Rattus norvegicus Abce1 ATP binding cassette subfamily E member 1 [D3ZD23]

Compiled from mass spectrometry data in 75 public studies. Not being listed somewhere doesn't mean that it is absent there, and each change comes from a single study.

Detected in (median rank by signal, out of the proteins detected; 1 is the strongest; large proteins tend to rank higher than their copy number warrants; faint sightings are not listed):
• heart primordium	#500 of 7200 (1 study)
• primitive heart tube	#560 of 7100 (1 study)
• astrocytes	#450 of 3700 (1 study)
• spermatids	#520 of 4200 (1 study)
• spermatocytes	#540 of 4300 (1 study)
• thymus	#510 of 3800 (1 study)
• neurointermediate lobe of pituitary	#740 of 7400 (2 studies, 500 to 980)
• R28 cells	#600 of 4200 (1 study)
• cardiomyocytes	#620 of 4000 (3 studies, 590 to 1500)
• NR8383 cells	#780 of 6000 (1 study)
• submandibular gland	#720 of 4700 (1 study)
• INS-1 cells	#780 of 5000 (1 study)
• cortical neurons	#660 of 3300 (2 studies, 400 to 920)
• Sertoli cells	#780 of 4400 (1 study)
• cultured neuronal cells	#930 of 6300 (1 study)
• cardiac fibroblasts	#630 of 2800 (1 study)
• oligodendrocyte precursor cells	#710 of 3400 (1 study)
• testis	#890 of 4400 (2 studies, 99 to 1700)
• prostate	#850 of 3900 (1 study)
• RCS cells	#810 of 3400 (1 study)
• right ventricle	#1000 of 5300 (1 study)
• cardiomyocyte-neuron co-culture	#710 of 2500 (1 study)
• left ventricle	#1100 of 5400 (1 study)
• spinal cord	#1200 of 6700 (2 studies, 230 to 2200)
• cerebrospinal fluid	#500 of 990 (1 study)
• biotube graft	#650 of 1600 (1 study)
• liver	#990 of 3500 (7 studies, 150 to 1800)
• ovary	#850 of 2400 (1 study)
• right atrium	#1300 of 5700 (1 study)
• INS-1E cells	#1400 of 6300 (2 studies, 1200 to 1700)
• frontal cortex	#1400 of 5800 (2 studies, 500 to 2300)
• left atrium	#1400 of 5600 (1 study)
• skeletal muscle	#1100 of 3400 (1 study)
• lung	#1700 of 7600 (2 studies, 1700 to 1800)
• medial prefrontal cortex	#1400 of 4500 (1 study)
• cerebellar white matter	#1500 of 4900 (1 study)
• PC12 cells	#1400 of 3700 (2 studies)
• primary hepatocytes	#1100 of 2200 (1 study)
• kidney tubules	#1800 of 5900 (1 study)
• hippocampus	#1600 of 4600 (8 studies, middle half 1300 to 1900)
• cerebellum molecular layer	#1700 of 5100 (1 study)
• kidney	#1700 of 5100 (3 studies, 300 to 1800)
• blood	#910 of 1400 (1 study)
• bone marrow mesenchymal stromal cells	#2100 of 7300 (1 study)
• heart left ventricle	#1500 of 3300 (4 studies, 570 to 1600)
• nucleus accumbens	#2000 of 5900 (2 studies, 1200 to 2800)
• heart	#1700 of 4400 (5 studies, 1000 to 2800)
• trigeminal ganglion	#1900 of 4800 (1 study)
• medial amygdala	#1900 of 4500 (1 study)
• glomerulus	#2500 of 6200 (1 study)
• neocortex	#1800 of 3300 (1 study)
• brain	#1900 of 3300 (4 studies, 200 to 2300)
• cerebral cortex	#2400 of 3900 (1 study)
• atrial cardiomyocytes	#2900 of 4400 (1 study)

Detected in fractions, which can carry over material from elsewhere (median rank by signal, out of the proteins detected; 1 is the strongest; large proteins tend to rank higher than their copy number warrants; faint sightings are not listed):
• frontal cortex, synaptosomes	#640 of 6700 (1 study)
• L6 myoblasts, membranes	#910 of 6200 (1 study)
• INS-1E cells, cytoplasm	#1000 of 6800 (1 study)
• brain, synaptic vesicles	#710 of 3200 (1 study)
• INS-1E cells, membranes	#2100 of 9300 (1 study)

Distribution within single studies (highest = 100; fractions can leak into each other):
• tumor cell spheroids 100, microvascular fragment spheroids 60, angiotumoroids 43
• fractions of INS-1E cells: cytoplasm 100, whole 40, membranes 29, nucleus 5

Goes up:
• 1 day of differentiation vs undifferentiated myoblasts, in membrane-enriched fraction of rat L6 myoblast cell line differentiated into myotubes: 1.3-fold (n=3)

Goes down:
• angiotumoroid (tumor cells plus microvascular fragments) vs tumor cell spheroid, in angiotumoroids of primary rat breast tumor cells co-cultured with adipose-derived microvascular fragments in low-attachment culture vs spheroids of primary rat breast tumor cells grown in low-attachment culture: 2-fold (n=4)

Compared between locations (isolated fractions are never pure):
• defect callus with scaffold vs contralateral bone, diabetic rats, 21 days, in femoral bone tissue of rats: 1.4-fold lower (n=4)
• cytoplasm vs total lysate, in Rattus norvegicus INS-1E cells: 1.7-fold higher (n=3)
• membrane fraction vs total lysate, in Rattus norvegicus INS-1E cells: 1.6-fold lower (n=3)
• nucleus vs total lysate, in Rattus norvegicus INS-1E cells: 8.1-fold lower (n=3)
• left atrium vs left ventricle, in heart tissue of rats: 1.7-fold lower (n=3)
• right atrium vs right ventricle, in heart tissue of rats: 1.6-fold lower (n=3)
• leg muscle vs kidney, in Rattus norvegicus: 1.6-fold higher (n=4)